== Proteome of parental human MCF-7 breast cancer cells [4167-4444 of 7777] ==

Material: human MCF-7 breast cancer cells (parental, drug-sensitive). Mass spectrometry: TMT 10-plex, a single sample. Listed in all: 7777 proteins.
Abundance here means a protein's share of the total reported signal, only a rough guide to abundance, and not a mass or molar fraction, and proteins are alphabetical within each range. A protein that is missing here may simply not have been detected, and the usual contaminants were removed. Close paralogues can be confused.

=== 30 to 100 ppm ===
N-acyl-L-amino-acid amidohydrolase (ABHD14A-ACY1); Abl interactor 2 (ABI2); Tyrosine-protein kinase ABL1 (ABL1); BRISC complex subunit Abraxas 2 (ABRAXAS2); Short-chain specific acyl-CoA dehydrogenase, mitochondrial (ACADS); Acyl-coenzyme A thioesterase 8 (ACOT8); Actin-related protein 10 (ACTR10); Proline-rich AKT1 substrate 1 (AKT1S1); Ankyrin repeat domain-containing protein 27 (ANKRD27); AP-3 complex subunit sigma-1 (AP3S1); Methylthioribulose-1-phosphate dehydratase (APIP); ADP-ribosylation factor-related protein 1 (ARFRP1); E3 ubiquitin-protein ligase ARIH2 (ARIH2); Protein ARK2N (ARK2N); cAMP-regulated phosphoprotein 19 (ARPP19); Polyamine-transporting ATPase 13A3 (ATP13A3); Calcium-transporting ATPase type 2C member 2 (ATP2C2); Ataxin-2 (ATXN2); Late secretory pathway protein AVL9 homolog (AVL9); BRISC and BRCA1-A complex member 2 (BABAM2); BCAS3 microtubule associated cell migration factor (BCAS3); Breakpoint cluster region protein (BCR); Lys-63-specific deubiquitinase BRCC36 (BRCC3); Protein BRICK1 (BRK1); Transcription factor BTF3 homolog 4 (BTF3L4); Mitotic checkpoint serine/threonine-protein kinase BUB1 beta (BUB1B); UPF0696 protein C11orf68 (C11orf68).
Protein C10 (C12orf57); UPF0729 protein C18orf32 (C18orf32); Caspase-6 (CASP6); 3-oxoacyl-[acyl-carrier-protein] reductase (CBR4); Coiled-coil domain-containing protein 178 (CCDC178); Coiled-coil domain-containing protein 25 (CCDC25); Coiled-coil domain-containing protein 43 (CCDC43); Cyclin-T2 (CCNT2); Copper chaperone for superoxide dismutase (CCS); Tetraspanin (CD151); Cyclin-dependent kinase 11A (CDK11A); Cyclin-dependent kinase inhibitor 2A (CDKN2A); Protein CEBPZOS (CEBPZOS); Centromere protein H (CENPH); Charged multivesicular body protein 3 (CHMP3); Chondroitin sulfate synthase 2 (CHPF); Chloride channel protein (CLCN3); Claudin-3 (CLDN3); CCR4-NOT transcription complex subunit 10 (CNOT10); CCR4-NOT transcription complex subunit 11 (CNOT11); Carbamoyl-phosphate synthase [ammonia], mitochondrial (CPS1); Dephospho-CoA kinase domain-containing protein (DCAKD); DENN domain-containing protein 2D (DENND2D); DENN domain-containing protein 4C (DENND4C); Diacylglycerol kinase alpha (DGKA); Diacylglycerol kinase epsilon (DGKE); Divergent protein kinase domain 2A (DIPK2A).
Dynein axonemal assembly factor 10 (DNAAF10); DnaJ homolog subfamily C member 17 (DNAJC17); DNA (cytosine-5)-methyltransferase 3B (DNMT3B); Dedicator of cytokinesis protein 5 (DOCK5); tRNA-dihydrouridine(16/17) synthase [NAD(P)(+)]-like (DUS1L); Ethylmalonyl-CoA decarboxylase (ECHDC1); Eukaryotic elongation factor 2 kinase (EEF2K); Eukaryotic translation initiation factor 4E type 2 (EIF4E2); Engulfment and cell motility protein 2 (ELMO2); ELMO domain-containing protein 2 (ELMOD2); Endonuclease G, mitochondrial (ENDOG); Ectonucleoside triphosphate diphosphohydrolase 6 (ENTPD6); Epidermal growth factor receptor kinase substrate 8-like protein 1 (EPS8L1); Fumarylacetoacetase (FAH); F-BAR domain only protein 2 (FCHO2); Four and a half LIM domains protein 1 (FHL1); Ketosamine-3-kinase (FN3KRP); Hepatocyte nuclear factor 3-alpha (FOXA1); Polypeptide N-acetylgalactosaminyltransferase 1 (GALNT1); Guided entry of tail-anchored proteins factor 1 (GET1); Glycolipid transfer protein (GLTP); Golgin subfamily A member 7 (GOLGA7); Golgi phosphoprotein 3-like (GOLPH3L); Glypican-1 (GPC1); G protein pathway suppressor 2 (GPS2); GTP-binding protein 1 (GTPBP1); HAUS augmin-like complex subunit 3 (HAUS3).
5'-deoxynucleotidase HDDC2 (HDDC2); Probable E3 ubiquitin-protein ligase HECTD4 (HECTD4); Protein HGH1 homolog (HGH1); Adenosine 5'-monophosphoramidase HINT3 (HINT3); Hyaluronan mediated motility receptor (HMMR); Histone PARylation factor 1 (HPF1); BLOC-2 complex member HPS3 (HPS3); (3R)-3-hydroxyacyl-CoA dehydrogenase (HSD17B8); Intraflagellar transport protein 80 homolog (IFT80); Insulin-like growth factor-binding protein 2 (IGFBP2); Insulin-like growth factor-binding protein 5 (IGFBP5); Inositol polyphosphate 5-phosphatase K (INPP5K); Importin-11 (IPO11); Importin-8 (IPO8); Integrin beta-5 (ITGB5); Inosine triphosphate pyrophosphatase (ITPA); Transcription factor JunB (JUNB); Lysine-specific demethylase 2B (KDM2B); Lysine-specific demethylase 3A (KDM3A); Kinesin-like protein KIF16B (KIF16B); Lethal(3)malignant brain tumor-like protein 2 (L3MBTL2); LanC-like protein 2 (LANCL2); Leucine carboxyl methyltransferase 1 (LCMT1); Lysophosphatidylcholine acyltransferase 2 (LPCAT2); Lysophospholipid acyltransferase LPCAT4 (LPCAT4); Lipoma-preferred partner (LPP); Leucine-rich repeat and calponin homology domain-containing protein 4 (LRCH4).
Melanoma-associated antigen D1 (MAGED1); E3 ubiquitin-protein ligase MARCHF5 (MARCHF5); Protein max (MAX); Methyl-CpG-binding domain protein 4 (MBD4); Mapk-regulated corepressor-interacting protein 1 (MCRIP1); Intersex-like protein (MED29); eEF1A lysine and N-terminal methyltransferase (METTL13); Ribosome assembly protein METTL17, mitochondrial (METTL17); Protein-L-histidine N-pros-methyltransferase (METTL9); Glutathione S-transferase 3, mitochondrial (MGST3); Calcium uptake protein 2, mitochondrial (MICU2); GATOR2 complex protein MIOS (MIOS); Protein Mis18-alpha (MIS18A); Uncharacterized protein MISP3 (MISP3); Alternative protein MKKS (MKKS); Melanophilin (MLPH); Mannose-6-phosphate isomerase (MPI); Melanoregulin (MREG); Large ribosomal subunit protein uL16m (MRPL16); Large ribosomal subunit protein uL23m (MRPL23); 28S ribosomal protein S33, mitochondrial (MRPS33); Myocardin-related transcription factor B (MRTFB); NADH-ubiquinone oxidoreductase chain 5 (MT-ND5); Mitochondrial fission regulator 1 (MTFR1); Mitochondrial ribosome-associated GTPase 1 (MTG1); Mitochondrial ribosome-associated GTPase 2 (MTG2); Phosphatidylinositol-3,5-bisphosphate 3-phosphatase (MTMR1).
NEDD4-binding protein 3 (N4BP3); N-alpha-acetyltransferase 20 (NAA20); N-alpha-acetyltransferase 30 (NAA30); Glutamine-dependent NAD(+) synthetase (NADSYN1); Nicotinate phosphoribosyltransferase (NAPRT); Condensin-2 complex subunit D3 (NCAPD3); Arginine-hydroxylase NDUFAF5, mitochondrial (NDUFAF5); Adaptin ear-binding coat-associated protein 1 (NECAP1); NmrA-like family domain-containing protein 1 (NMRAL1); Non-structural maintenance of chromosomes element 1 homolog (NSMCE1); 5'-nucleotidase (NT5E); Cytosolic Fe-S cluster assembly factor NUBP1 (NUBP1); ADP-ribose pyrophosphatase, mitochondrial (NUDT9); Nucleoporin NUP42 (NUP42); ADP-ribose glycohydrolase OARD1 (OARD1); 2'-5'-oligoadenylate synthase 2 (OAS2); Oxysterol-binding protein-related protein 11 (OSBPL11); OTU domain-containing protein 7B (OTUD7B); 3-oxoacyl-[acyl-carrier-protein] synthase, mitochondrial (OXSM); Protein PAT1 homolog 1 (PATL1); PAX-interacting protein 1 (PAXIP1); Programmed cell death protein 10 (PDCD10); 3-phosphoinositide-dependent protein kinase 1 (PDPK1); PHD finger protein 10 (PHF10); GPI ethanolamine phosphate transferase 2, catalytic subunit (PIGG); Phospholipase B-like 1 (PLBD1); 1-phosphatidylinositol 4,5-bisphosphate phosphodiesterase delta-3 (PLCD3).
Pleckstrin homology domain-containing family A member 5 (PLEKHA5); Pleckstrin homology domain-containing family A member 6 (PLEKHA6); Protein POF1B (POF1B); DNA polymerase epsilon subunit 4 (POLE4); DNA polymerase subunit gamma-2 (POLG2); DNA-directed RNA polymerase II subunit RPB4 (POLR2D); Phosphopantothenate--cysteine ligase (PPCS); Peptidyl-prolyl cis-trans isomerase-like 3 (PPIL3); Phosphoribosyl pyrophosphate synthase-associated protein 1 (PRPSAP1); Proteasome inhibitor PI31 subunit (PSMF1); Prostaglandin reductase 2 (PTGR2); Protein tyrosine phosphatase type IVA 2 (PTP4A2); Pituitary tumor-transforming gene 1 protein-interacting protein (PTTG1IP); Poliovirus receptor (PVR); Peroxidasin homolog (PXDN); Ras-related protein Rab-32 (RAB32); Ras-related protein Rab-34 (RAB34); Cell cycle checkpoint protein RAD1 (RAD1); Ran-binding protein 6 (RANBP6); Rap guanine nucleotide exchange factor 6 (RAPGEF6); Serine hydrolase RBBP9 (RBBP9); Putative ribosome-binding factor A, mitochondrial (RBFA); Putative RNA-binding protein 15B (RBM15B); Recombining-binding protein suppressor of hairless (RBPJ); RCC1-like G exchanging factor-like protein (RCC1L); Receptor expression-enhancing protein 3 (REEP3); Raftlin (RFTN1).
Rhomboid domain-containing protein 2 (RHBDD2); Receptor-interacting serine/threonine-protein kinase 1 (RIPK1); Regulator of MON1-CCZ1 complex (RMC1); E3 ubiquitin-protein ligase RNF113A (RNF113A); RING finger protein 214 (RNF214); Ribose-5-phosphate isomerase (RPIA); 60S ribosomal protein L22-like 1 (RPL22L1); Regulatory-associated protein of mTOR (RPTOR); Pseudouridylate synthase RPUSD2 (RPUSD2); Secretory carrier-associated membrane protein 4 (SCAMP4); Sex comb on midleg-like protein 2 (SCML2); Thioredoxin reductase-like selenoprotein T (SELENOT); SAGA-associated factor 29 (SGF29); Shugoshin 1 (SGO1); SH3 domain-binding protein 4 (SH3BP4); NAD-dependent protein deacetylase sirtuin-1 (SIRT1); Solute carrier family 25 member 44 (SLC25A44); Proton-coupled zinc antiporter SLC30A9, mitochondrial (SLC30A9); Zinc transporter ZIP11 (SLC39A11); Sodium- and chloride-dependent neutral and basic amino acid transporter B(0+) (SLC6A14); Probable global transcription activator SNF2L1 (SMARCA1); Survival motor neuron protein (SMN1); snRNA-activating protein complex subunit 4 (SNAPC4); Small nuclear ribonucleoprotein E (SNRPE); Sorting nexin-12 (SNX12); Sorting nexin-30 (SNX30); Sp110 nuclear body protein (SP110).
Kinetochore protein Spc24 (SPC24); Cytospin-B (SPECC1); Spindlin-1 (SPIN1); Steroid receptor RNA activator 1 (SRA1); RNA polymerase II subunit A C-terminal domain phosphatase SSU72 (SSU72); Signal transducer and activator of transcription 5B (STAT5B); Starch-binding domain-containing protein 1 (STBD1); Serine/threonine-protein kinase 38 (STK38); Syntaxin-10 (STX10); Syntaxin-17 (STX17); Syntaxin-binding protein 1 (STXBP1); Small ubiquitin-related modifier 4 (SUMO4); Surfeit locus protein 4 (SURF4); E3 ubiquitin-protein ligase synoviolin (SYVN1); Transforming acidic coiled-coil-containing protein 1 (TACC1); Transcription initiation factor TFIID subunit 1 (TAF1); Transcription initiation factor TFIID subunit 3 (TAF3); Transgelin (TAGLN); Tapasin (TAPBP); TBC1 domain family member 24 (TBC1D24); TBC1 domain family member 2B (TBC1D2B); AP-2 transcription factor (TFAP2A); Transforming growth factor beta-1 proprotein (TGFB1); 52 kDa repressor of the inhibitor of the protein kinase (THAP12); Transmembrane channel-like protein (TMC4); Putative divalent cation/proton antiporter TMEM165 (TMEM165); Transmembrane protein 41A (TMEM41A).
Sigma intracellular receptor 2 (TMEM97); Tonsoku-like protein (TONSL); TraB domain-containing protein (TRABD); Trafficking protein particle complex subunit 8 (TRAPPC8); Tripartite motif-containing protein 3 (TRIM3); E3 ubiquitin-protein ligase TRIM4 (TRIM4); tRNA-splicing endonuclease subunit Sen2 (TSEN2); tRNA-splicing endonuclease subunit Sen54 (TSEN54); Tetraspanin-15 (TSPAN15); Tetratricopeptide repeat protein 17 (TTC17); Dual specificity protein kinase TTK (TTK); Tubulin gamma-1 chain (TUBG1); Ubiquitin-associated protein 2 (UBAP2); Ubiquitin-like domain-containing CTD phosphatase 1 (UBLCP1); Ubinuclein-1 (UBN1); Ubiquilin-2 (UBQLN2); UBX domain-containing protein 1 (UBXN1); Ubiquinol-cytochrome c reductase complex assembly factor 1 (UQCC1); Intermembrane lipid transfer protein VPS13B (VPS13B); Vacuolar protein-sorting-associated protein 25 (VPS25); Vesicle transport through interaction with t-SNAREs homolog 1A (VTI1A); WW domain-containing adapter protein with coiled-coil (WAC); WD repeat-containing protein 37 (WDR37); WD repeat-containing protein 89 (WDR89); WW domain-containing oxidoreductase (WWOX); E3 ubiquitin-protein ligase XIAP (XIAP); Exportin-4 (XPO4).
Zinc finger protein 28 homolog (ZFP28); Zinc finger FYVE domain-containing protein 21 (ZFYVE21); Zinc fingers and homeoboxes protein 3 (ZHX3); Zinc finger protein 316 (ZNF316); Zinc finger protein 593 (ZNF593); Zinc finger protein 830 (ZNF830); Zinc-regulated GTPase metalloprotein activator 1B (ZNG1B); Box C/D snoRNA protein 1 (ZNHIT6).